## Escherichia coli mcbR (HTH-type transcriptional regulator McbR) [P76114]

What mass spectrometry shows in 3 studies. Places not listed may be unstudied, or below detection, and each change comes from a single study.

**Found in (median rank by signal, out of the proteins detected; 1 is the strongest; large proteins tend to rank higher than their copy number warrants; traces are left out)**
  biofilm: no. 1400 of 2400 (1 study)

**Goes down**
  TMN vs water control, in biofilms of Escherichia coli strain Ec223: 1.8-fold (n=4)
  hfq deletion vs wild type, in Escherichia coli K-12 MG1655 cells grown in Gutnick minimal medium and nitrogen-starved for 24 h: 2.6-fold (n=3)
  lon E240K suppressor vs rnpA49 parent, both at 30 C, in Escherichia coli K-12 MG1655 cultures: 1.4-fold (n=2)
  lon E240K suppressor vs rnpA49 parent, both at 40 C, in Escherichia coli K-12 MG1655 cultures: 1.7-fold (n=2)